== DG 18:2_22:1 ==

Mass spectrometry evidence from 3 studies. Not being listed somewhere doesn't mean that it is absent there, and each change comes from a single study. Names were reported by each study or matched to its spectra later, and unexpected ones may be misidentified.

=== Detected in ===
  subcutaneous adipose tissue (Homo sapiens)	1 study
  visceral adipose tissue (Homo sapiens)	1 study
  heart (Mus musculus)	1 study
  liver (Mus musculus)	1 study
  liver tumor (Mus musculus)	1 study